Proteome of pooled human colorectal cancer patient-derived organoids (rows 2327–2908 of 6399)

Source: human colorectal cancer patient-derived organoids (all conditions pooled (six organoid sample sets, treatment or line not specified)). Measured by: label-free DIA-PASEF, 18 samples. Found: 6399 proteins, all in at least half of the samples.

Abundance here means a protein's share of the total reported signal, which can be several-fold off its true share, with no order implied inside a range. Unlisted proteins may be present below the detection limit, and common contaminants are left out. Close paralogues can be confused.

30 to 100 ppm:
• AACS Acetoacetyl-CoA synthetase
• AAMP Angio-associated migratory cell protein
• ABHD10 Palmitoyl-protein thioesterase ABHD10, mitochondrial
• ACBD3 Golgi resident protein GCP60
• ACY1 Aminoacylase-1
• AGL Glycogen debranching enzyme
• AHCTF1 Protein ELYS
• AKAP8 A-kinase anchor protein 8
• ALDH6A1 Methylmalonate-semialdehyde/malonate-semialdehyde dehydrogenase [acylating], mitochondrial
• ALG3 Dol-P-Man:Man(5)GlcNAc(2)-PP-Dol alpha-1,3-mannosyltransferase
• ALG6 Dolichyl pyrophosphate Man9GlcNAc2 alpha-1,3-glucosyltransferase
• ALG8 Dolichyl pyrophosphate Glc1Man9GlcNAc2 alpha-1,3-glucosyltransferase
• AMPD2 AMP deaminase 2
• ANK3 Ankyrin-3
• AP1G2 AP-1 complex subunit gamma-like 2
• AP1M1 AP-1 complex subunit mu-1
• AP1M2 AP-1 complex subunit mu-2
• AP3M1 AP-3 complex subunit mu-1
• APLP2 Amyloid beta precursor like protein 2
• APOOL MICOS complex subunit MIC27
• APPL2 DCC-interacting protein 13-beta
• AQR RNA helicase aquarius
• ARFGAP1 ADP-ribosylation factor GTPase-activating protein 1
• ARGLU1 Arginine and glutamate-rich protein 1
• ARHGAP27 Rho GTPase-activating protein 27
• ARHGAP8 Rho GTPase-activating protein 8
• ARHGEF7 Rho guanine nucleotide exchange factor 7
• ARID1A AT-rich interactive domain-containing protein 1A
• ARL2BP ADP-ribosylation factor-like protein 2-binding protein
• ARL3 ADP-ribosylation factor-like protein 3
• ARMC10 Armadillo repeat-containing protein 10
• ARMCX3 Armadillo repeat-containing X-linked protein 3
• ASCC2 Activating signal cointegrator 1 complex subunit 2
• ASS1 Argininosuccinate synthase
• ATE1 Arginyl-tRNA--protein transferase 1
• ATG5 Autophagy protein 5
• ATP1B1 Sodium/potassium-transporting ATPase subunit beta-1
• ATP2B1 Plasma membrane calcium-transporting ATPase 1
• ATP6V1C1 V-type proton ATPase subunit C 1
• ATPAF1 ATP synthase mitochondrial F1 complex assembly factor 1
• BAG3 BAG family molecular chaperone regulator 3
• BCKDHB 2-oxoisovalerate dehydrogenase subunit beta, mitochondrial
• BCL2L2/PABPN1 Bcl-2-like protein 2
• BPHL Serine hydrolase BPHL
• C11orf98 Uncharacterized protein C11orf98
• CAMK2G Calcium/calmodulin-dependent protein kinase type II subunit gamma
• CARMIL1 F-actin-uncapping protein LRRC16A
• CC2D1B Coiled-coil and C2 domain-containing protein 1B
• CD2BP2 CD2 antigen cytoplasmic tail-binding protein 2
• CDC16 Cell division cycle protein 16 homolog
• CDC26 Anaphase-promoting complex subunit CDC26
• CDC42BPA Serine/threonine-protein kinase MRCK alpha
• CDK6 Cyclin-dependent kinase 6
• CDK9 Cyclin-dependent kinase 9
• CDV3 Protein CDV3 homolog
• CEMIP2 Cell surface hyaluronidase CEMIP2
• CENPV Centromere protein V
• CERS6 Ceramide synthase 6
• CFL2 Cofilin-2
• CHD1L Chromodomain-helicase-DNA-binding protein 1-like
• CHDH Choline dehydrogenase, mitochondrial
• CHLSN Protein cholesin
• CIAPIN1 Anamorsin
• CLPB Mitochondrial disaggregase
• CLYBL Citramalyl-CoA lyase, mitochondrial
• CMC2 COX assembly mitochondrial protein 2 homolog
• CMTR2 Cap-specific mRNA (nucleoside-2'-O-)-methyltransferase 2
• CNOT2 CCR4-NOT transcription complex subunit 2
• COG3 Conserved oligomeric Golgi complex subunit 3
• COG7 Conserved oligomeric Golgi complex subunit 7
• COL18A1 Collagen alpha-1(XVIII) chain
• COMMD3 COMM domain-containing protein 3
• COMMD8 COMM domain-containing protein 8
• COMMD9 COMM domain-containing protein 9
• COPS6 COP9 signalosome complex subunit 6
• COX7B Cytochrome c oxidase subunit 7B, mitochondrial
• CP Ceruloplasmin
• CPSF2 Cleavage and polyadenylation specificity factor subunit 2
• CPSF7 Cleavage and polyadenylation specificity factor subunit 7
• CRYL1 Lambda-crystallin homolog
• CSDE1 Cold shock domain-containing protein E1
• CSK Tyrosine-protein kinase CSK
• CSNK1D Casein kinase I isoform delta
• CST3 Cystatin-C
• CTCF Transcriptional repressor CTCF
• CUL4B Cullin-4B
• DBN1 Drebrin
• DBT Lipoamide acyltransferase component of branched-chain alpha-keto acid dehydrogenase complex, mitochondrial
• DCAF11 DDB1- and CUL4-associated factor 11
• DCAF13 DDB1- and CUL4-associated factor 13
• DCAF7 DDB1- and CUL4-associated factor 7
• DCUN1D5 DCN1-like protein 5
• DDRGK1 DDRGK domain-containing protein 1
• DDX20 Probable ATP-dependent RNA helicase DDX20
• DDX23 Probable ATP-dependent RNA helicase DDX23
• DDX27 Probable ATP-dependent RNA helicase DDX27
• DDX42 ATP-dependent RNA helicase DDX42
• DDX56 Probable ATP-dependent RNA helicase DDX56
• DENND4C DENN domain-containing protein 4C
• DHTKD1 2-oxoadipate dehydrogenase complex component E1
• DHX29 ATP-dependent RNA helicase DHX29
• DHX30 ATP-dependent RNA helicase DHX30
• DHX32 Putative pre-mRNA-splicing factor ATP-dependent RNA helicase DHX32
• DHX57 Putative ATP-dependent RNA helicase DHX57
• DIMT1 Dimethyladenosine transferase
• DIP2B Disco-interacting protein 2 homolog B
• DIS3L2 DIS3-like exonuclease 2
• DNAJA3 DnaJ homolog subfamily A member 3, mitochondrial
• DNAJC11 DnaJ homolog subfamily C member 11
• DNAJC5 DnaJ homolog subfamily C member 5
• DNAJC8 DnaJ homolog subfamily C member 8
• DNMT1 DNA (cytosine-5)-methyltransferase 1
• DOCK5 Dedicator of cytokinesis protein 5
• DOCK7 Dedicator of cytokinesis protein 7
• DOP1B Protein DOP1B
• DUSP12 Dual specificity protein phosphatase 12
• DUSP3 Dual specificity protein phosphatase 3
• DYNLRB1 Dynein light chain roadblock-type 1
• ECHDC3 Enoyl-CoA hydratase domain-containing protein 3, mitochondrial
• ECPAS Proteasome adapter and scaffold protein ECM29
• EEA1 Early endosome antigen 1
• EEFSEC Selenocysteine-specific elongation factor
• EEPD1 Endonuclease/exonuclease/phosphatase family domain-containing protein 1
• EFL1 Elongation factor-like GTPase 1
• EGLN3 Prolyl hydroxylase EGLN3
• EHHADH Peroxisomal bifunctional enzyme
• EIF2B3 Translation initiation factor eIF2B subunit gamma
• EIF2B4 Translation initiation factor eIF2B subunit delta
• EIF2D Eukaryotic translation initiation factor 2D
• EIPR1 EARP and GARP complex-interacting protein 1
• ELP3 Elongator complex protein 3
• EMC3 ER membrane protein complex subunit 3
• ENDOD1 Endonuclease domain-containing 1 protein
• ENO2 Gamma-enolase
• EPHA2 Ephrin type-A receptor 2
• EPN1 Epsin-1
• EPS8L3 Epidermal growth factor receptor kinase substrate 8-like protein 3
• ERAP1 Endoplasmic reticulum aminopeptidase 1
• ERGIC2 Endoplasmic reticulum-Golgi intermediate compartment protein 2
• ERLIN2 Erlin-2
• ESF1 ESF1 homolog
• EXOC2 Exocyst complex component 2
• EXOC8 Exocyst complex component 8
• EXOSC2 Exosome complex component RRP4
• FADD FAS-associated death domain protein
• FAM114A2 Protein FAM114A2
• FAM136A Protein FAM136A
• FAM98C Protein FAM98C
• FARP1 FERM, ARHGEF and pleckstrin domain-containing protein 1
• FASTKD2 FAST kinase domain-containing protein 2, mitochondrial
• FBXO2 F-box only protein 2
• FECH Ferrochelatase, mitochondrial
• FKBP5 Peptidyl-prolyl cis-trans isomerase FKBP5
• FKBP9 Peptidyl-prolyl cis-trans isomerase FKBP9
• FN3K Fructosamine-3-kinase
• FTO Alpha-ketoglutarate-dependent dioxygenase FTO
• GADD45GIP1 Large ribosomal subunit protein mL64
• GALNT3 Polypeptide N-acetylgalactosaminyltransferase 3
• GALNT7 N-acetylgalactosaminyltransferase 7
• GALT Galactose-1-phosphate uridylyltransferase
• GAPVD1 GTPase-activating protein and VPS9 domain-containing protein 1
• GBF1 Golgi-specific brefeldin A-resistance guanine nucleotide exchange factor 1
• GCLM Glutamate--cysteine ligase regulatory subunit
• GEMIN4 Gem-associated protein 4
• GFUS GDP-L-fucose synthase
• GGCT Gamma-glutamylcyclotransferase
• GIPC2 PDZ domain-containing protein GIPC2
• GLA Alpha-galactosidase A
• GLRX Glutaredoxin-1
• GLRX5 Glutaredoxin-related protein 5, mitochondrial
• GLUL Glutamine synthetase
• GMPPB Mannose-1-phosphate guanylyltransferase catalytic subunit beta
• GOSR2 Golgi SNAP receptor complex member 2
• GPAT3 Glycerol-3-phosphate acyltransferase 3
• GPKOW G-patch domain and KOW motifs-containing protein
• GRB7 Growth factor receptor-bound protein 7
• GSS Glutathione synthetase
• GSTZ1 Maleylacetoacetate isomerase
• GTF2E2 Transcription initiation factor IIE subunit beta
• GTF2F1 General transcription factor IIF subunit 1
• GTF2F2 General transcription factor IIF subunit 2
• GTF3C1 General transcription factor 3C polypeptide 1
• GTPBP10 GTP-binding protein 10
• GYS1 Glycogen [starch] synthase, muscle
• H6PD GDH/6PGL endoplasmic bifunctional protein
• HAGH Hydroxyacylglutathione hydrolase, mitochondrial
• HARS2 Histidine--tRNA ligase, mitochondrial
• HCFC1 Host cell factor 1
• HDAC2 Histone deacetylase 2
• HDDC2 5'-deoxynucleotidase HDDC2
• HEATR3 HEAT repeat-containing protein 3
• HECTD4 Probable E3 ubiquitin-protein ligase HECTD4
• HGS Hepatocyte growth factor-regulated tyrosine kinase substrate
• HID1 Protein HID1
• HIP1R Huntingtin-interacting protein 1-related protein
• HMCES Abasic site processing protein HMCES
• HMGCL Hydroxymethylglutaryl-CoA lyase, mitochondrial
• HMGCR 3-hydroxy-3-methylglutaryl-coenzyme A reductase
• HPDL 4-hydroxyphenylpyruvate dioxygenase-like protein
• HSPA12A Heat shock 70 kDa protein 12A
• HSPA14 Heat shock 70 kDa protein 14
• IFI30 Gamma-interferon-inducible lysosomal thiol reductase
• IGBP1 Immunoglobulin-binding protein 1
• IGF2BP1 Insulin-like growth factor 2 mRNA-binding protein 1
• ILKAP Integrin-linked kinase-associated serine/threonine phosphatase 2C
• IMPDH1 Inosine-5'-monophosphate dehydrogenase 1
• IMUP Immortalization up-regulated protein
• INPP5K Inositol polyphosphate 5-phosphatase K
• INPPL1 Phosphatidylinositol 3,4,5-trisphosphate 5-phosphatase 2
• INTS3 Integrator complex subunit 3
• INTS6 Integrator complex subunit 6
• IPO11 Importin-11
• ITGA2 Integrin alpha-2
• IVD Isovaleryl-CoA dehydrogenase, mitochondrial
• IWS1 Protein IWS1 homolog
• KCMF1 E3 ubiquitin-protein ligase KCMF1
• KHDRBS2 KH domain-containing, RNA-binding, signal transduction-associated protein 2
• KHNYN Protein KHNYN
• KIF4A Chromosome-associated kinesin KIF4A
• KLC4 Kinesin light chain 4
• LAMC2 Laminin subunit gamma-2
• LARP4 La-related protein 4
• LGALSL Galectin-related protein
• LIG1 DNA ligase 1
• LIG3 DNA ligase 3
• LIPG Endothelial lipase
• LLGL1 Lethal(2) giant larvae protein homolog 1
• LMF1 Lipase maturation factor 1
• LNPEP Leucyl-cystinyl aminopeptidase
• LPIN1 Phosphatidate phosphatase LPIN1
• LRPAP1 Alpha-2-macroglobulin receptor-associated protein
• LRRC20 Leucine-rich repeat-containing protein 20
• MACC1 Metastasis-associated in colon cancer protein 1
• MAN1A1 Mannosyl-oligosaccharide 1,2-alpha-mannosidase IA
• MAN2A1 Alpha-mannosidase 2
• MAN2B1 Lysosomal alpha-mannosidase
• MAOA Amine oxidase [flavin-containing] A
• MAP2K1 Dual specificity mitogen-activated protein kinase kinase 1
• MAP2K4 Dual specificity mitogen-activated protein kinase kinase 4
• MAP3K20 Mitogen-activated protein kinase kinase kinase 20
• MAP7 Ensconsin
• MAPKAPK2 MAP kinase-activated protein kinase 2
• MARCHF5 E3 ubiquitin-protein ligase MARCHF5
• MARK2 Serine/threonine-protein kinase MARK2
• MARS2 Methionine--tRNA ligase, mitochondrial
• MCCC1 Methylcrotonoyl-CoA carboxylase subunit alpha, mitochondrial
• MDN1 Midasin
• MECR Enoyl-[acyl-carrier-protein] reductase, mitochondrial
• MED18 Mediator of RNA polymerase II transcription subunit 18
• MED28 Mediator of RNA polymerase II transcription subunit 28
• MED4 Mediator of RNA polymerase II transcription subunit 4
• MEPCE 7SK snRNA methylphosphate capping enzyme
• MFAP1 Microfibrillar-associated protein 1
• MFF Mitochondrial fission factor
• MGME1 Mitochondrial genome maintenance exonuclease 1
• MICALL1 MICAL-like protein 1
• MID1IP1 Mid1-interacting protein 1
• MIOS GATOR2 complex protein MIOS
• MIPEP Mitochondrial intermediate peptidase
• MIX23 Protein MIX23
• MKI67 Proliferation marker protein Ki-67
• MKRN2 E3 ubiquitin-protein ligase makorin-2
• MLYCD Malonyl-CoA decarboxylase, mitochondrial
• MMUT Methylmalonyl-CoA mutase, mitochondrial
• MOV10 Helicase MOV-10
• MPRIP Myosin phosphatase Rho-interacting protein
• MRPL11 Large ribosomal subunit protein uL11m
• MRPL13 Large ribosomal subunit protein uL13m
• MRPL14 Large ribosomal subunit protein uL14m
• MRPL24 Large ribosomal subunit protein uL24m
• MRPL28 Large ribosomal subunit protein bL28m
• MRPL43 Large ribosomal subunit protein mL43
• MRPL55 Large ribosomal subunit protein mL55
• MRPS11 Small ribosomal subunit protein uS11m
• MRPS18A Large ribosomal subunit protein mL66
• MRPS21 Small ribosomal subunit protein bS21m
• MRPS25 Small ribosomal subunit protein mS25
• MRPS28 Small ribosomal subunit protein bS1m
• MRPS6 Small ribosomal subunit protein bS6m
• MT-ATP6 ATP synthase F(0) complex subunit a
• MTA2 Metastasis-associated protein MTA2
• MTOR Serine/threonine-protein kinase mTOR
• MTRF1 Peptide chain release factor 1, mitochondrial
• MYH10 Myosin-10
• MYO1A Unconventional myosin-Ia
• MZT2A/MZT2B Mitotic-spindle organizing protein 2A
• NADSYN1 Glutamine-dependent NAD(+) synthetase
• NAE1 NEDD8-activating enzyme E1 regulatory subunit
• NAPG Gamma-soluble NSF attachment protein
• NBAS NBAS subunit of NRZ tethering complex
• NCAPD2 Condensin complex subunit 1
• NCAPH Condensin complex subunit 2
• NCK2 Cytoplasmic protein NCK2
• NCKIPSD NCK-interacting protein with SH3 domain
• NDUFA12 NADH dehydrogenase [ubiquinone] 1 alpha subcomplex subunit 12
• NDUFAF2 NADH dehydrogenase [ubiquinone] 1 alpha subcomplex assembly factor 2
• NDUFB5 NADH dehydrogenase [ubiquinone] 1 beta subcomplex subunit 5, mitochondrial
• NDUFB7 NADH dehydrogenase [ubiquinone] 1 beta subcomplex subunit 7
• NELFA Negative elongation factor A
• NFKB1 Nuclear factor NF-kappa-B p105 subunit
• NFS1 Cysteine desulfurase
• NMD3 60S ribosomal export protein NMD3
• NME3 Nucleoside diphosphate kinase 3
• NMES1 Normal mucosa of esophagus-specific gene 1 protein
• NOC3L Nucleolar complex protein 3 homolog
• NOL10 Nucleolar protein 10
• NOL9 Polynucleotide 5'-hydroxyl-kinase NOL9
• NOP10 H/ACA ribonucleoprotein complex subunit 3
• NOP14 Nucleolar protein 14
• NOP2 28S rRNA (cytosine(4447)-C(5))-methyltransferase
• NPC1 NPC intracellular cholesterol transporter 1
• NPEPL1 Probable aminopeptidase NPEPL1
• NPM3 Nucleoplasmin-3
• NQO2 Ribosyldihydronicotinamide dehydrogenase [quinone]
• NT5C3B 7-methylguanosine phosphate-specific 5'-nucleotidase
• NTPCR Cancer-related nucleoside-triphosphatase
• NUBP1 Cytosolic Fe-S cluster assembly factor NUBP1
• NUDT16L1 Tudor-interacting repair regulator protein
• NUDT2 Bis(5'-nucleosyl)-tetraphosphatase [asymmetrical]
• NUDT4 Diphosphoinositol polyphosphate phosphohydrolase 2
• NUDT9 ADP-ribose pyrophosphatase, mitochondrial
• NUP133 Nuclear pore complex protein Nup133
• NUP188 Nucleoporin NUP188
• NUP43 Nucleoporin Nup43
• NUP98 Nuclear pore complex protein Nup98-Nup96
• OCRL Inositol polyphosphate 5-phosphatase OCRL
• OGT UDP-N-acetylglucosamine--peptide N-acetylglucosaminyltransferase 110 kDa subunit
• OPLAH 5-oxoprolinase
• ORC3 Origin recognition complex subunit 3
• OXLD1 Oxidoreductase-like domain-containing protein 1
• PAAF1 Proteasomal ATPase-associated factor 1
• PACSIN3 Protein kinase C and casein kinase substrate in neurons protein 3
• PAK4 Serine/threonine-protein kinase PAK 4
• PAPOLA Poly(A) polymerase alpha
• PARVA Alpha-parvin
• PATL1 Protein PAT1 homolog 1
• PBXIP1 Pre-B-cell leukemia transcription factor-interacting protein 1
• PCIF1 mRNA (2'-O-methyladenosine-N(6)-)-methyltransferase
• PCYOX1L Prenylcysteine oxidase 1-like
• PCYT2 Ethanolamine-phosphate cytidylyltransferase
• PDAP1 28 kDa heat- and acid-stable phosphoprotein
• PDCD11 Protein RRP5 homolog
• PDHX Pyruvate dehydrogenase protein X component, mitochondrial
• PDP1 [Pyruvate dehydrogenase [acetyl-transferring]]-phosphatase 1, mitochondrial
• PDSS2 All trans-polyprenyl-diphosphate synthase PDSS2
• PDZD11 PDZ domain-containing protein 11
• PEX1 Peroxisomal ATPase PEX1
• PFDN1 Prefoldin subunit 1
• PHF14 PHD finger protein 14
• PHF6 PHD finger protein 6
• PICK1 PRKCA-binding protein
• PIGK GPI-anchor transamidase
• PIGS GPI-anchor transamidase component PIGS
• PIK3C2A Phosphatidylinositol 4-phosphate 3-kinase C2 domain-containing subunit alpha
• PIN4 Peptidyl-prolyl cis-trans isomerase NIMA-interacting 4
• PKN2 Serine/threonine-protein kinase N2
• PLCB3 1-phosphatidylinositol 4,5-bisphosphate phosphodiesterase beta-3
• PLCG1 1-phosphatidylinositol 4,5-bisphosphate phosphodiesterase gamma-1
• PLEKHA6 Pleckstrin homology domain-containing family A member 6
• PMVK Phosphomevalonate kinase
• PNO1 RNA-binding protein PNO1
• PNPT1 Polyribonucleotide nucleotidyltransferase 1, mitochondrial
• POFUT2 GDP-fucose protein O-fucosyltransferase 2
• POGLUT1 Protein O-glucosyltransferase 1
• POLA2 DNA polymerase alpha subunit B
• POLD1 DNA polymerase delta catalytic subunit
• POLR3C DNA-directed RNA polymerase III subunit RPC3
• POMP Proteasome maturation protein
• PPID Peptidyl-prolyl cis-trans isomerase D
• PPIL1 Peptidyl-prolyl cis-trans isomerase-like 1
• PPIL3 Peptidyl-prolyl cis-trans isomerase-like 3
• PPOX Protoporphyrinogen oxidase
• PPP1R10 Serine/threonine-protein phosphatase 1 regulatory subunit 10
• PPP1R12A Protein phosphatase 1 regulatory subunit 12A
• PPP2R1B Serine/threonine-protein phosphatase 2A 65 kDa regulatory subunit A beta isoform
• PPP2R5E Serine/threonine-protein phosphatase 2A 56 kDa regulatory subunit epsilon isoform
• PPP3CA Protein phosphatase 3 catalytic subunit alpha
• PPP6C Serine/threonine-protein phosphatase 6 catalytic subunit
• PRCP Lysosomal Pro-X carboxypeptidase
• PREB Guanine nucleotide-exchange factor SEC12
• PRIM2 DNA primase large subunit
• PRMT3 Protein arginine N-methyltransferase 3
• PRNP Major prion protein
• PRORP Mitochondrial ribonuclease P catalytic subunit
• PRPF39 Pre-mRNA-processing factor 39
• PSMD10 26S proteasome non-ATPase regulatory subunit 10
• PSME4 Proteasome activator complex subunit 4
• PSMG4 Proteasome assembly chaperone 4
• PTDSS1 Phosphatidylserine synthase 1
• PTK2 Focal adhesion kinase 1
• PTK7 Inactive tyrosine-protein kinase 7
• PTPA Serine/threonine-protein phosphatase 2A activator
• PTPMT1 Phosphatidylglycerophosphatase and protein-tyrosine phosphatase 1
• PTPN1 Tyrosine-protein phosphatase non-receptor type 1
• PTPN2 Tyrosine-protein phosphatase non-receptor type 2
• PTPN23 Tyrosine-protein phosphatase non-receptor type 23
• PTRH1 Peptidyl-tRNA hydrolase
• PTRHD1 Putative peptidyl-tRNA hydrolase PTRHD1
• PUDP Pseudouridine-5'-phosphatase
• PUM2 Pumilio homolog 2
• PUM3 Pumilio homolog 3
• PURB Transcriptional regulator protein Pur-beta
• QNG1 Queuosine 5'-phosphate N-glycosylase/hydrolase
• QSOX1 Sulfhydryl oxidase 1
• RAB11FIP1 Rab11 family-interacting protein 1
• RAB43 Ras-related protein Rab-43
• RAB4B Ras-related protein Rab-4B
• RAB5A Ras-related protein Rab-5A
• RAB8A Ras-related protein Rab-8A
• RAB9A Ras-related protein Rab-9A
• RABGEF1 Rab5 GDP/GTP exchange factor
• RABGGTB Geranylgeranyl transferase type-2 subunit beta
• RAC2 Ras-related C3 botulinum toxin substrate 2
• RAD21 Double-strand-break repair protein rad21 homolog
• RANBP6 Ran-binding protein 6
• RARS2 Probable arginine--tRNA ligase, mitochondrial
• RAVER1 Ribonucleoprotein PTB-binding 1
• RB1CC1 RB1-inducible coiled-coil protein 1
• RBBP4 Histone-binding protein RBBP4
• RBM12B RNA-binding protein 12B
• RBM19 Probable RNA-binding protein 19
• RDX Radixin
• RFC5 Replication factor C subunit 5
• RFT1 Man(5)GlcNAc(2)-PP-dolichol translocation protein RFT1
• RHOT1 Mitochondrial Rho GTPase 1
• RHOT2 Mitochondrial Rho GTPase 2
• RIC8A Chaperone Ric-8A
• RIOX1 Ribosomal oxygenase 1
• RMDN3 Regulator of microtubule dynamics protein 3
• RNF114 E3 ubiquitin-protein ligase RNF114
• RNF25 E3 ubiquitin-protein ligase RNF25
• RPAP2 Putative RNA polymerase II subunit B1 CTD phosphatase RPAP2
• RPL29 Large ribosomal subunit protein eL29
• RPL7L1 Ribosomal protein uL30-like
• RPP30 Ribonuclease P protein subunit p30
• RPRD2 Regulation of nuclear pre-mRNA domain-containing protein 2
• RRAS Ras-related protein R-Ras
• RRM2B Ribonucleoside-diphosphate reductase subunit M2 B
• RRS1 Ribosome biogenesis regulatory protein homolog
• RSU1 Ras suppressor protein 1
• RTCA RNA 3'-terminal phosphate cyclase
• SAMHD1 Deoxynucleoside triphosphate triphosphohydrolase SAMHD1
• SART3 Spliceosome associated factor 3, U4/U6 recycling protein
• SATB2 DNA-binding protein SATB2
• SBF1 Myotubularin-related protein 5
• SCAMP1 Secretory carrier-associated membrane protein 1
• SCARB1 Scavenger receptor class B member 1
• SCFD2 Sec1 family domain-containing protein 2
• SCRN1 Secernin-1
• SEC13 Protein SEC13 homolog
• SELENBP1 Methanethiol oxidase
• SEPTIN10 Septin-10
• SERPINB9 Serpin B9
• SETD3 Actin-histidine N-methyltransferase
• SFXN4 Sideroflexin-4
• SIRT3 NAD-dependent protein deacetylase sirtuin-3, mitochondrial
• SLC25A17 Peroxisomal membrane protein PMP34
• SLC30A1 Proton-coupled zinc antiporter SLC30A1
• SMARCAD1 SWI/SNF-related matrix-associated actin-dependent regulator of chromatin subfamily A containing DEAD/H box 1
• SMARCD2 SWI/SNF-related matrix-associated actin-dependent regulator of chromatin subfamily D member 2
• SMC4 Structural maintenance of chromosomes protein 4
• SMC6 Structural maintenance of chromosomes protein 6
• SMG1 Serine/threonine-protein kinase SMG1
• SNRNP40 U5 small nuclear ribonucleoprotein 40 kDa protein
• SNTB1 Beta-1-syntrophin
• SNW1 SNW domain-containing protein 1
• SNX12 Sorting nexin-12
• SPAG9 C-Jun-amino-terminal kinase-interacting protein 4
• SPATS2L SPATS2-like protein
• SPINT2 Kunitz-type protease inhibitor 2
• SRP19 Signal recognition particle 19 kDa protein
• SRSF6 Serine/arginine-rich splicing factor 6
• ST13 Hsc70-interacting protein
• ST14 Suppressor of tumorigenicity 14 protein
• STAG1 Cohesin subunit SA-1
• STAM Signal transducing adapter molecule 1
• STAT3 Signal transducer and activator of transcription 3
• STAT5B Signal transducer and activator of transcription 5B
• STK11IP Serine/threonine-protein kinase 11-interacting protein
• STRN Striatin
• STX16 Syntaxin-16
• STX4 Syntaxin-4
• STXBP3 Syntaxin-binding protein 3
• SUGP2 SURP and G-patch domain-containing protein 2
• SULT2B1 Sulfotransferase 2B1
• SUPT6H Transcription elongation factor SPT6
• SYK Tyrosine-protein kinase SYK
• SYNE2 Nesprin-2
• SYPL1 Synaptophysin-like protein 1
• TAF4 Transcription initiation factor TFIID subunit 4
• TASOR Protein TASOR
• TBC1D15 TBC1 domain family member 15
• TBC1D4 TBC1 domain family member 4
• TBCE Tubulin-specific chaperone E
• TBL1XR1 F-box-like/WD repeat-containing protein TBL1XR1
• TBL3 Transducin beta-like protein 3
• TCEA1 Transcription elongation factor A protein 1
• TCOF1 Treacle protein
• TERF2IP Telomeric repeat-binding factor 2-interacting protein 1
• TFAM Transcription factor A, mitochondrial
• THOC3 THO complex subunit 3
• THOC7 THO complex subunit 7
• THOP1 Thimet oligopeptidase
• THYN1 Thymocyte nuclear protein 1
• TIA1 Cytotoxic granule associated RNA binding protein TIA1
• TIMM29 Mitochondrial import inner membrane translocase subunit Tim29
• TJP3 Tight junction protein ZO-3
• TLE3 Transducin-like enhancer protein 3
• TLE5 TLE family member 5
• TMA16 Translation machinery-associated protein 16
• TMEM14C Transmembrane protein 14C
• TMEM33 Transmembrane protein 33
• TMEM41A Transmembrane protein 41A
• TMEM87A Transmembrane protein 87A
• TMEM87B Transmembrane protein 87B
• TMT1B Thiol S-methyltransferase TMT1B
• TMX3 Protein disulfide-isomerase TMX3
• TNFRSF10B Tumor necrosis factor receptor superfamily member 10B
• TNKS1BP1 182 kDa tankyrase-1-binding protein
• TNPO3 Transportin-3
• TOLLIP Toll-interacting protein
• TOR1AIP2 Torsin-1A-interacting protein 2
• TOR4A Torsin-4A
• TPD52L1 Tumor protein D53
• TPMT Thiopurine S-methyltransferase
• TRA2A Transformer-2 protein homolog alpha
• TRAPPC6B Trafficking protein particle complex subunit 6B
• TRIM33 E3 ubiquitin-protein ligase TRIM33
• TRIP4 Activating signal cointegrator 1
• TRIP6 Thyroid receptor-interacting protein 6
• TRIT1 tRNA dimethylallyltransferase
• TRMT10C tRNA methyltransferase 10 homolog C
• TRMT61B tRNA (adenine(58)-N(1))-methyltransferase, mitochondrial
• TSC1 Hamartin
• TSPAN6 Tetraspanin-6
• TTC1 Tetratricopeptide repeat protein 1
• TTPAL Alpha-tocopherol transfer protein-like
• TUBA4A Tubulin alpha-4A chain
• TXNRD2 Thioredoxin reductase 2, mitochondrial
• UACA Uveal autoantigen with coiled-coil domains and ankyrin repeats
• UAP1 UDP-N-acetylhexosamine pyrophosphorylase
• UBE2C Ubiquitin-conjugating enzyme E2 C
• UBE2M NEDD8-conjugating enzyme Ubc12
• UBL4A Ubiquitin-like protein 4A
• UBQLN4 Ubiquilin-4
• UGT1A10 UDP-glucuronosyltransferase 1A10
• UNC93B1 Protein unc-93 homolog B1
• URB1 Nucleolar pre-ribosomal-associated protein 1
• USP4 Ubiquitin carboxyl-terminal hydrolase 4
• USP47 Ubiquitin carboxyl-terminal hydrolase 47
• UTP11 Probable U3 small nucleolar RNA-associated protein 11
• UTP25 U3 small nucleolar RNA-associated protein 25 homolog
• UTP4 U3 small nucleolar RNA-associated protein 4 homolog
• UTRN Utrophin
• VAV2 Guanine nucleotide exchange factor VAV2
• VIM Vimentin
• VIPAS39 Spermatogenesis-defective protein 39 homolog
• VIRMA Protein virilizer homolog
• VPS11 Vacuolar protein sorting-associated protein 11 homolog
• VPS33A Vacuolar protein sorting-associated protein 33A
• VPS33B Vacuolar protein sorting-associated protein 33B
• VPS37B Vacuolar protein sorting-associated protein 37B
• VSNL1 Visinin-like protein 1
• WDR18 WD repeat-containing protein 18
• WDR26 WD repeat-containing protein 26
• WDR59 GATOR2 complex protein WDR59
• WDR6 tRNA (34-2'-O)-methyltransferase regulator WDR6
• WDR70 WD repeat-containing protein 70
• WDR75 WD repeat-containing protein 75
• WTAP Pre-mRNA-splicing regulator WTAP
• XPNPEP3 Xaa-Pro aminopeptidase 3
• XPO6 Exportin-6
• YBX3 Y-box-binding protein 3
• YY1 Transcriptional repressor protein YY1
• ZC3H14 Zinc finger CCCH domain-containing protein 14
• ZC3HAV1L Zinc finger CCCH-type antiviral protein 1-like
• ZC3HC1 Zinc finger C3HC-type protein 1
• ZMYM2 Zinc finger MYM-type protein 2
• ZNF326 DBIRD complex subunit ZNF326
• ZNF622 Cytoplasmic 60S subunit biogenesis factor ZNF622
• ZNF703 Zinc finger protein 703
• ZPR1 Zinc finger protein ZPR1